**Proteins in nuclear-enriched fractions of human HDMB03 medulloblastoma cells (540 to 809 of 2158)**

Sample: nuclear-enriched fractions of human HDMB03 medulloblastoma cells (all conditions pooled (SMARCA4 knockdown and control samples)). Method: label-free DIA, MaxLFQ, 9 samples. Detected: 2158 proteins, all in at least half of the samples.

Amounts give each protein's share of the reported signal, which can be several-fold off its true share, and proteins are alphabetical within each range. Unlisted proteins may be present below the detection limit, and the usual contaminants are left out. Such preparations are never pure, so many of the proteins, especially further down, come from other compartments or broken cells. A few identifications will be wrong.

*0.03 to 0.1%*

| gene name | description | usual location |
| --- | --- | --- |
| ACTL6A | Actin-like protein 6A | nucleus |
| ACTN4 | Alpha-actinin-4 | nucleus and cytoplasm |
| ACTR3 | Actin-related protein 3 | cytoplasm and cytoskeleton |
| ANXA5 | Annexin A5 |  |
| ARF1 | ADP-ribosylation factor 1 | Golgi and synapse |
| ARPP19 | cAMP-regulated phosphoprotein 19 | cytoplasm |
| ATP5PD | ATP synthase peripheral stalk subunit d, mitochondrial | mitochondrion |
| BCLAF1 | Bcl-2-associated transcription factor 1 | cytoplasm and nucleus |
| CAPRIN1 | Caprin-1 | cytoplasm and cytoplasmic ribonucleoprotein granule |
| CAPZB | F-actin-capping protein subunit beta | cytoplasm and cytoskeleton |
| CCAR1 | Cell division cycle and apoptosis regulator protein 1 | cytoplasm and perinuclear region |
| CHERP | Calcium homeostasis endoplasmic reticulum protein | cytoplasm and perinuclear region |
| COQ8A | Atypical kinase COQ8A, mitochondrial | mitochondrion |
| DCTPP1 | dCTP pyrophosphatase 1 | mitochondrion and nucleus |
| EIF5B | Eukaryotic translation initiation factor 5B | cytoplasm |
| GART | Trifunctional purine biosynthetic protein adenosine-3 |  |
| GATAD2B | Transcriptional repressor p66-beta | nucleus and chromosome |
| GRSF1 | G-rich sequence factor 1 | mitochondrion and cytoplasm |
| ISOC1 | Isochorismatase domain-containing protein 1 |  |
| JPT2 | Jupiter microtubule associated homolog 2 | cytoplasm and nucleus |
| KPNA2 | Importin subunit alpha-1 | cytoplasm and nucleus |
| LSM5 | U6 snRNA-associated Sm-like protein LSm5 | nucleus |
| LSM8 | U6 snRNA-associated Sm-like protein LSm8 | nucleus |
| LUC7L2 | Putative RNA-binding protein Luc7-like 2 | nucleus and nucleoplasm |
| MRPL45 | Large ribosomal subunit protein mL45 | mitochondrion |
| MRPS22 | Small ribosomal subunit protein mS22 | mitochondrion |
| MRPS6 | Small ribosomal subunit protein bS6m | mitochondrion |
| MTCH2 | Mitochondrial carrier homolog 2 | mitochondrion |
| MYH9 | Myosin-9 | cytoplasm and cytoskeleton |
| PCBP3 | Poly(rC)-binding protein 3 | cytoplasm |
| PCMT1 | Protein-L-isoaspartate(D-aspartate) O-methyltransferase | cytoplasm and cytosol |
| PCNP | PEST proteolytic signal-containing nuclear protein | nucleus |
| POLE3 | DNA polymerase epsilon subunit 3 | nucleus |
| PPP2CA | Serine/threonine-protein phosphatase 2A catalytic subunit alpha isoform | cytoplasm and nucleus |
| PSIP1 | PC4 and SFRS1-interacting protein | nucleus |
| PSMA1 | Proteasome subunit alpha type-1 | cytoplasm and nucleus |
| RAD23B | UV excision repair protein RAD23 homolog B | nucleus and cytoplasm |
| RALY | RNA-binding protein Raly | nucleus |
| RAVER1 | Ribonucleoprotein PTB-binding 1 | nucleus and cytoplasm |
| RBM14 | RNA-binding protein 14 | nucleus and nucleolus |
| RBM17 | Splicing factor 45 | nucleus |
| RBM25 | RNA-binding protein 25 | nucleus and cytoplasm |
| RBM27 | RNA-binding protein 27 | cytoplasm and nucleus |
| RBM8A | RNA-binding protein 8A | nucleus and cytoplasm |
| RPL28 | Large ribosomal subunit protein eL28 | cytoplasm |
| RPL7 | Large ribosomal subunit protein uL30 | cytoplasm |
| RPS16 | Small ribosomal subunit protein uS9 | cytoplasm and nucleus |
| RPS4X | Small ribosomal subunit protein eS4, X isoform | cytoplasm and nucleus |
| RTCB | RNA-splicing ligase RtcB homolog | nucleus and cytoplasm |
| SF3B6 | Splicing factor 3B subunit 6 | nucleus |
| SMCHD1 | Structural maintenance of chromosomes flexible hinge domain-containing protein 1 | chromosome |
| SPTAN1 | Spectrin alpha chain, non-erythrocytic 1 | cytoplasm and cytoskeleton |
| SPTBN1 | Spectrin beta chain, non-erythrocytic 1 | cytoplasm and cytoskeleton |
| SRI | Sorcin | cytoplasm and sarcoplasmic reticulum membrane |
| STRAP | Serine-threonine kinase receptor-associated protein | cytoplasm and nucleus |
| TMEM33 | Transmembrane protein 33 | endoplasmic reticulum and melanosome |
| TPT1 | Translationally-controlled tumor protein | cytoplasm |
| TRA2A | Transformer-2 protein homolog alpha | nucleus |
| TRMT10C | tRNA methyltransferase 10 homolog C | mitochondrion |
| TRMT112 | Multifunctional methyltransferase subunit TRM112-like protein | nucleus and nucleoplasm |
| TXN2 | Thioredoxin, mitochondrial | mitochondrion |
| WDR5 | WD repeat-containing protein 5 | nucleus |
| YBX1 | Y-box-binding protein 1 | cytoplasm and nucleus |
| YWHAH | 14-3-3 protein eta |  |

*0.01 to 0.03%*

| gene | description | usual location |
| --- | --- | --- |
| AASS | Alpha-aminoadipic semialdehyde synthase, mitochondrial | mitochondrion |
| ABHD14B | Putative protein-lysine deacylase ABHD14B | cytoplasm and nucleus |
| ACADM | Medium-chain specific acyl-CoA dehydrogenase, mitochondrial | mitochondrion |
| ACADSB | Short/branched chain specific acyl-CoA dehydrogenase, mitochondrial | mitochondrion |
| ACLY | ATP-citrate synthase | cytoplasm and cytosol |
| ADSS2 | Adenylosuccinate synthetase isozyme 2 | cytoplasm and mitochondrion |
| AHSA1 | Activator of 90 kDa heat shock protein ATPase homolog 1 | cytoplasm and cytosol |
| ALDH9A1 | 4-trimethylaminobutyraldehyde dehydrogenase | cytoplasm and cytosol |
| AMPD3 | AMP deaminase 3 |  |
| ARID1A | AT-rich interactive domain-containing protein 1A | nucleus |
| BCAT1 | Branched-chain-amino-acid aminotransferase, cytosolic | cytoplasm |
| BCAT2 | Branched-chain-amino-acid aminotransferase, mitochondrial | mitochondrion |
| BCKDHA | 2-oxoisovalerate dehydrogenase subunit alpha, mitochondrial | mitochondrion |
| BIN1 | Myc box-dependent-interacting protein 1 | nucleus and cytoplasm |
| CALD1 | Caldesmon | cytoplasm and cytoskeleton |
| CAPZA2 | F-actin-capping protein subunit alpha-2 |  |
| CDC37 | Hsp90 co-chaperone Cdc37 | cytoplasm |
| CDV3 | Protein CDV3 homolog | cytoplasm |
| CHD4 | Chromodomain-helicase-DNA-binding protein 4 | nucleus and cytoplasm |
| CKB | Creatine kinase B-type | cytoplasm and cytosol |
| CLIC1 | Chloride intracellular channel protein 1 | nucleus and cytoplasm |
| CLIC4 | Chloride intracellular channel protein 4 | cytoplasm and cytoskeleton |
| CLPX | ATP-dependent clpX-like chaperone, mitochondrial | mitochondrion |
| CLTA | Clathrin light chain A | cytoplasmic vesicle membrane and membrane |
| CNPY2 | Protein canopy homolog 2 | endoplasmic reticulum |
| COX17 | Cytochrome c oxidase copper chaperone | mitochondrion and cytoplasm |
| COX5A | Cytochrome c oxidase subunit 5A, mitochondrial | mitochondrion |
| COX6B1 | Cytochrome c oxidase subunit 6B1 | mitochondrion |
| CSNK2B | Casein kinase II subunit beta | nucleus |
| CSTB | Cystatin-B | cytoplasm and nucleus |
| CSTF1 | Cleavage stimulation factor subunit 1 | nucleus |
| CSTF2 | Cleavage stimulation factor subunit 2 | nucleus |
| CSTF2T | Cleavage stimulation factor subunit 2 tau variant | nucleus |
| CTNND1 | Catenin delta-1 | cell junction and adherens junction |
| CTPS1 | CTP synthase 1 | cytoplasm and cytosol |
| DAP3 | Small ribosomal subunit protein mS29 | mitochondrion |
| DCUN1D5 | DCN1-like protein 5 | nucleus and cytoplasm |
| DDB1 | DNA damage-binding protein 1 | cytoplasm and nucleus |
| DDT | D-dopachrome decarboxylase | cytoplasm |
| DECR1 | 2,4-dienoyl-CoA reductase [(3E)-enoyl-CoA-producing], mitochondrial | mitochondrion |
| DEK | Protein DEK | nucleus |
| DNAJB1 | DnaJ homolog subfamily B member 1 | cytoplasm and nucleus |
| DNPH1 | 5-hydroxymethyl-dUMP N-hydrolase | cytoplasm and nucleus |
| DPY30 | Protein dpy-30 homolog | nucleus and Golgi |
| DR1 | Protein Dr1 | nucleus |
| DTYMK | Thymidylate kinase |  |
| DYNC1H1 | Cytoplasmic dynein 1 heavy chain 1 | cytoplasm and cytoskeleton |
| DYNLRB1 | Dynein light chain roadblock-type 1 | cytoplasm and cytoskeleton |
| EIF1AY | Eukaryotic translation initiation factor 1A, Y-chromosomal | cytoplasm |
| EIF3B | Eukaryotic translation initiation factor 3 subunit B | cytoplasm and stress granule |
| EIF3I | Eukaryotic translation initiation factor 3 subunit I | cytoplasm |
| EIF3J | Eukaryotic translation initiation factor 3 subunit J | cytoplasm |
| EIF3M | Eukaryotic translation initiation factor 3 subunit M | cytoplasm |
| EIF4B | Eukaryotic translation initiation factor 4B |  |
| ELOC | Elongin-C | nucleus |
| FAHD1 | Oxaloacetate tautomerase FAHD1, mitochondrial | mitochondrion and cytoplasm |
| FAM98B | Protein FAM98B | nucleus and cytoplasm |
| FARSB | Phenylalanine--tRNA ligase beta subunit | cytoplasm |
| FDPS | Farnesyl pyrophosphate synthase | cytoplasm |
| FHL1 | Four and a half LIM domains protein 1 | cytoplasm and nucleus |
| FIP1L1 | Pre-mRNA 3'-end-processing factor FIP1 | nucleus |
| FKBP3 | Peptidyl-prolyl cis-trans isomerase FKBP3 | nucleus |
| FOXK1 | Forkhead box protein K1 | nucleus and cytoplasm |
| GFM1 | Elongation factor G, mitochondrial | mitochondrion |
| GLRX3 | Glutaredoxin-3 | cytoplasm and cytosol |
| GRB2 | Growth factor receptor-bound protein 2 | nucleus and cytoplasm |
| GSR | Glutathione reductase, mitochondrial | mitochondrion and cytoplasm |
| GSTO1 | Glutathione S-transferase omega-1 | cytoplasm and cytosol |
| HIBCH | 3-hydroxyisobutyryl-CoA hydrolase, mitochondrial | mitochondrion |
| HINT2 | Adenosine 5'-monophosphoramidase HINT2 | mitochondrion |
| HK1 | Hexokinase-1 | mitochondrion and cytoplasm |
| HK2 | Hexokinase-2 | mitochondrion and cytoplasm |
| HNRNPUL1 | Heterogeneous nuclear ribonucleoprotein U-like protein 1 | nucleus |
| HNRNPUL2 | Heterogeneous nuclear ribonucleoprotein U-like protein 2 | nucleus |
| HPRT1 | Hypoxanthine-guanine phosphoribosyltransferase | cytoplasm |
| HSDL2 | Hydroxysteroid dehydrogenase-like protein 2 | peroxisome and mitochondrion |
| IDH3G | Isocitrate dehydrogenase [NAD] subunit gamma, mitochondrial | mitochondrion |
| ILKAP | Integrin-linked kinase-associated serine/threonine phosphatase 2C | cytoplasm |
| IMPDH2 | Inosine-5'-monophosphate dehydrogenase 2 | cytoplasm and nucleus |
| IPO5 | Importin-5 | cytoplasm and nucleus |
| IPO7 | Importin-7 | cytoplasm and nucleus |
| IVD | Isovaleryl-CoA dehydrogenase, mitochondrial | mitochondrion |
| KARS1 | Lysine--tRNA ligase | cytoplasm and cytosol |
| LAMC1 | Laminin subunit gamma-1 | secreted and extracellular space |
| LANCL1 | Glutathione S-transferase LANCL1 | cytoplasm and cell membrane |
| LMNB1 | Lamin-B1 | nucleus |
| LSM2 | U6 snRNA-associated Sm-like protein LSm2 | nucleus |
| LSM4 | U6 snRNA-associated Sm-like protein LSm4 | nucleus |
| LSM6 | U6 snRNA-associated Sm-like protein LSm6 | cytoplasm and nucleus |
| LSM7 | U6 snRNA-associated Sm-like protein LSm7 | nucleus |
| LTA4H | Leukotriene A-4 hydrolase | cytoplasm |
| MANF | Mesencephalic astrocyte-derived neurotrophic factor | secreted and endoplasmic reticulum |
| MARS1 | Methionine--tRNA ligase, cytoplasmic | cytoplasm and cytosol |
| MBD3 | Methyl-CpG-binding domain protein 3 | nucleus and chromosome |
| MCCC2 | Methylcrotonoyl-CoA carboxylase beta chain, mitochondrial | mitochondrion |
| MCM3 | DNA replication licensing factor MCM3 | nucleus and chromosome |
| MCM4 | DNA replication licensing factor MCM4 | nucleus and chromosome |
| MGST1 | Microsomal glutathione S-transferase 1 | endoplasmic reticulum and mitochondrion |
| MPST | 3-mercaptopyruvate sulfurtransferase | cytoplasm and mitochondrion |
| MRPL1 | Large ribosomal subunit protein uL1m | mitochondrion |
| MRPL16 | Large ribosomal subunit protein uL16m | mitochondrion |
| MRPL19 | Large ribosomal subunit protein bL19m | mitochondrion |
| MRPL22 | Large ribosomal subunit protein uL22m | mitochondrion |
| MRPL39 | Large ribosomal subunit protein mL39 | mitochondrion |
| MRPL43 | Large ribosomal subunit protein mL43 | mitochondrion |
| MRPL49 | Large ribosomal subunit protein mL49 | mitochondrion |
| MRPL50 | Large ribosomal subunit protein mL50 | mitochondrion |
| MRPL53 | Large ribosomal subunit protein mL53 | mitochondrion |
| MRPL58 | Large ribosomal subunit protein mL62 | mitochondrion |
| MRPS17 | Small ribosomal subunit protein uS17m | mitochondrion |
| MRPS2 | Small ribosomal subunit protein uS2m | mitochondrion |
| MRPS23 | Small ribosomal subunit protein mS23 | mitochondrion |
| MRPS9 | Small ribosomal subunit protein uS9m | mitochondrion |
| MSH2 | DNA mismatch repair protein Msh2 | nucleus and chromosome |
| MTAP | S-methyl-5'-thioadenosine phosphorylase | cytoplasm and nucleus |
| MTHFD1L | Monofunctional C1-tetrahydrofolate synthase, mitochondrial | mitochondrion |
| MTREX | Exosome RNA helicase MTR4 | nucleus and nucleoplasm |
| MYH10 | Myosin-10 | cell projection and lamellipodium |
| NDUFA2 | NADH dehydrogenase [ubiquinone] 1 alpha subcomplex subunit 2 | mitochondrion |
| NDUFS1 | NADH-ubiquinone oxidoreductase 75 kDa subunit, mitochondrial | mitochondrion |
| NDUFV1 | NADH dehydrogenase [ubiquinone] flavoprotein 1, mitochondrial | mitochondrion |
| NHERF1 | Na(+)/H(+) exchange regulatory cofactor NHE-RF1 | cytoplasm and apical cell membrane |
| NUDT5 | ADP-sugar pyrophosphatase | nucleus |
| OLA1 | Obg-like ATPase 1 | cytoplasm and nucleus |
| OTX2 | Homeobox protein OTX2 | nucleus |
| OXCT1 | Succinyl-CoA:3-ketoacid coenzyme A transferase 1, mitochondrial | mitochondrion |
| PCLAF | PCNA-associated factor | nucleus and cytoplasm |
| PDAP1 | 28 kDa heat- and acid-stable phosphoprotein |  |
| PDHX | Pyruvate dehydrogenase protein X component, mitochondrial | mitochondrion |
| PDS5A | Sister chromatid cohesion protein PDS5 homolog A | nucleus |
| PFDN6 | Prefoldin subunit 6 |  |
| PFN2 | Profilin-2 | cytoplasm and cytoskeleton |
| PGM5 | Phosphoglucomutase-like protein 5 | cell junction and adherens junction |
| PHB2 | Prohibitin-2 | mitochondrion and cytoplasm |
| PIN1 | Peptidyl-prolyl cis-trans isomerase NIMA-interacting 1 | nucleus and cytoplasm |
| PKN2 | Serine/threonine-protein kinase N2 | cytoplasm and nucleus |
| PNN | Pinin | nucleus and cell junction |
| POLDIP2 | Polymerase delta-interacting protein 2 | mitochondrion and nucleus |
| POLR1G | DNA-directed RNA polymerase I subunit RPA34 | nucleus and nucleolus |
| PPAT | Amidophosphoribosyltransferase |  |
| PRPS1 | Ribose-phosphate pyrophosphokinase 1 |  |
| PSAP | Prosaposin | lysosome and secreted |
| PSMA5 | Proteasome subunit alpha type-5 | cytoplasm and nucleus |
| PSMA6 | Proteasome subunit alpha type-6 | cytoplasm and nucleus |
| PSMB3 | Proteasome subunit beta type-3 | cytoplasm and nucleus |
| PSME3 | Proteasome activator complex subunit 3 | nucleus and cytoplasm |
| PUS1 | Pseudouridylate synthase 1 homolog | mitochondrion and nucleus |
| RAB7A | Ras-related protein Rab-7a | cytoplasmic vesicle and phagosome membrane |
| RECQL | ATP-dependent DNA helicase Q1 | nucleus |
| RIF1 | Telomere-associated protein RIF1 | nucleus and chromosome |
| RIOX2 | Ribosomal oxygenase 2 | nucleus and nucleolus |
| RNH1 | Ribonuclease inhibitor | cytoplasm and nucleus |
| RNPS1 | RNA-binding protein with serine-rich domain 1 | nucleus and cytoplasm |
| RPL15 | Large ribosomal subunit protein eL15 | cytoplasm |
| RPL31 | Large ribosomal subunit protein eL31 | cytoplasm |
| RPL37A | Large ribosomal subunit protein eL43 | cytoplasm |
| RPRD1B | Regulation of nuclear pre-mRNA domain-containing protein 1B | nucleus |
| RPS11 | Small ribosomal subunit protein uS17 | cytoplasm and nucleus |
| RPS24 | Small ribosomal subunit protein eS24 | cytoplasm and nucleus |
| RPS27 | Small ribosomal subunit protein eS27 | cytoplasm and nucleus |
| RTRAF | RNA transcription, translation and transport factor protein | nucleus and cytoplasm |
| SAP18 | Histone deacetylase complex subunit SAP18 | nucleus and cytoplasm |
| SAR1A | Small COPII coat GTPase SAR1A | endoplasmic reticulum and Golgi |
| SCAF4 | SR-related and CTD-associated factor 4 | nucleus |
| SEPTIN10 | Septin-10 | cytoplasm and cytoskeleton |
| SF3A2 | Splicing factor 3A subunit 2 | nucleus |
| SF3A3 | Splicing factor 3A subunit 3 | nucleus |
| SLC25A3 | Solute carrier family 25 member 3 | mitochondrion |
| SLC25A6 | ADP/ATP translocase 3 | mitochondrion and membrane |
| SMARCA2 | SWI/SNF-related matrix-associated actin-dependent regulator of chromatin subfamily A member 2 | nucleus |
| SMARCC2 | SWI/SNF complex subunit SMARCC2 | nucleus |
| SMARCE1 | SWI/SNF-related matrix-associated actin-dependent regulator of chromatin subfamily E member 1 | nucleus |
| SMC1A | Structural maintenance of chromosomes protein 1A | nucleus and chromosome |
| SMC3 | Structural maintenance of chromosomes protein 3 | nucleus and chromosome |
| SMS | Spermine synthase |  |
| SNRNP200 | U5 small nuclear ribonucleoprotein 200 kDa helicase | nucleus |
| SNRPGP15 | Putative small nuclear ribonucleoprotein G-like protein 15 | nucleus |
| SNU13 | NHP2-like protein 1 | nucleus and nucleolus |
| SOX5 | Transcription factor SOX-5 | nucleus |
| SREK1 | Splicing regulatory glutamine/lysine-rich protein 1 | nucleus |
| SRM | Spermidine synthase |  |
| SRRM1 | Serine/arginine repetitive matrix protein 1 | nucleus |
| SRRT | Serrate RNA effector molecule homolog | nucleus and nucleoplasm |
| SUCLG2 | Succinate--CoA ligase [GDP-forming] subunit beta, mitochondrial | mitochondrion |
| TAGLN2 | Transgelin-2 |  |
| TARS1 | Threonine--tRNA ligase 1, cytoplasmic | cytoplasm |
| TBCD | Tubulin-specific chaperone D | cell junction and tight junction |
| TBL1XR1 | F-box-like/WD repeat-containing protein TBL1XR1 | nucleus |
| TCEA1 | Transcription elongation factor A protein 1 | nucleus |
| TIAL1 | Nucleolysin TIAR | nucleus and cytoplasm |
| TIMM8B | Mitochondrial import inner membrane translocase subunit Tim8 B | mitochondrion |
| TMA16 | Translation machinery-associated protein 16 | nucleus |
| TNPO1 | Transportin-1 | cytoplasm and nucleus |
| TPR | Nucleoprotein TPR | nucleus and nuclear pore complex |
| TSN | Translin | cytoplasm and nucleus |
| TXNDC5 | Thioredoxin domain-containing protein 5 | endoplasmic reticulum |
| TXNRD1 | Thioredoxin reductase 1, cytoplasmic | cytoplasm and nucleus |
| UBE2D3 | Ubiquitin-conjugating enzyme E2 D3 | cell membrane and endosome membrane |
| UBE2K | Ubiquitin-conjugating enzyme E2 K | cytoplasm |
| UBE2M | NEDD8-conjugating enzyme Ubc12 |  |
| UBQLN1 | Ubiquilin-1 | cytoplasm and nucleus |
| VBP1 | Prefoldin subunit 3 | cytoplasm and nucleus |
| VCL | Vinculin | cell membrane and cell junction |
| VDAC3 | Non-selective voltage-gated ion channel VDAC3 | mitochondrion and membrane |
| WDHD1 | WD repeat and HMG-box DNA-binding protein 1 | nucleus and nucleoplasm |
| XPO1 | Exportin-1 | cytoplasm and nucleus |